# Ras association (RalGDS/AF-6) and pleckstrin homology domains 1 (Raph1), Rattus norvegicus [D4ADX8]

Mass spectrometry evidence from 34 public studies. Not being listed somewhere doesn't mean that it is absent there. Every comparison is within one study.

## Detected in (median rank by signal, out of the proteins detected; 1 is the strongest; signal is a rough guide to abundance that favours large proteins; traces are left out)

frontal cortex	rank 1400 of 5800 (2 studies, 1300 to 1600)
cardiomyocytes	rank 1200 of 4000 (3 studies, 830 to 1200)
cardiac fibroblasts	rank 1100 of 2800 (1 study)
right ventricle	rank 2300 of 5300 (1 study)
left atrium	rank 2500 of 5600 (1 study)
right atrium	rank 2500 of 5700 (1 study)
heart left ventricle	rank 2000 of 3600 (2 studies, 1500 to 2600)
heart	rank 2700 of 6400 (3 studies, 1700 to 3200)
lung	rank 3000 of 7600 (2 studies, 2800 to 3100)
hippocampus	rank 3100 of 8000 (3 studies, 3000 to 4300)
left ventricle	rank 2600 of 5400 (1 study)
liver	rank 2300 of 3800 (4 studies, 2000 to 4200)
neurointermediate lobe of pituitary	rank 3200 of 7400 (2 studies, 3000 to 3300)
glomerulus	rank 2900 of 6200 (1 study)
medial amygdala	rank 2500 of 4500 (1 study)
cultured neuronal cells	rank 3000 of 6300 (1 study)
bone marrow mesenchymal stromal cells	rank 3400 of 7300 (1 study)
cerebral cortex	rank 2500 of 3900 (1 study)
primitive heart tube	rank 3800 of 7100 (1 study)
cerebellum molecular layer	rank 3400 of 5100 (1 study)
kidney tubules	rank 3800 of 5900 (1 study)
spinal cord	rank 4100 of 6900 (2 studies)
INS-1E cells	rank 5200 of 10000 (1 study)
heart primordium	rank 4400 of 7200 (1 study)

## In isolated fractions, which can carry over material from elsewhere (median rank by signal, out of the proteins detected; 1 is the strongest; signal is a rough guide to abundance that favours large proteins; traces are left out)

frontal cortex, synaptosomes	rank 1200 of 6700 (1 study)

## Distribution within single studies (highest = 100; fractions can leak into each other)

fractions of INS-1E cells: cytoplasm 100, whole 36, nucleus 6, membranes 6

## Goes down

thapsigargin 200 nM (16 h) vs untreated [rat INS-1E insulinoma cells]: 1.4x (n=2)
thapsigargin 200 nM (24 h) vs untreated [rat INS-1E insulinoma cells]: 1.4x (n=2)

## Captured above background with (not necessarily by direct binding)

PDE2A2-mCherry pull-down vs mCherry alone [RFP-Trap pull-downs from neonatal rat ventricular myocytes]: quantified only in PDE2A2 bait (n=3)

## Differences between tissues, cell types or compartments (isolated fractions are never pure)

cytoplasm vs total lysate [Rattus norvegicus INS-1E cells]: 2.1x higher (n=3)
membrane fraction vs total lysate [Rattus norvegicus INS-1E cells]: 7.1x lower (n=3)
nucleus vs total lysate [Rattus norvegicus INS-1E cells]: 5.9x lower (n=3)

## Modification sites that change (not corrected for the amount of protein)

S192 phosphorylation (D4ADX8): hyperosmotic stress vs untreated [differentiated rat L6 myotubes]: 1.7x higher (n=3)
T190 phosphorylation (D4ADX8): aripiprazole vs untreated [differentiated rat L6 myotubes]: 8.8x higher (n=4)
T195 phosphorylation (D4ADX8): hyperosmotic stress vs untreated [differentiated rat L6 myotubes]: 1.7x higher (n=3)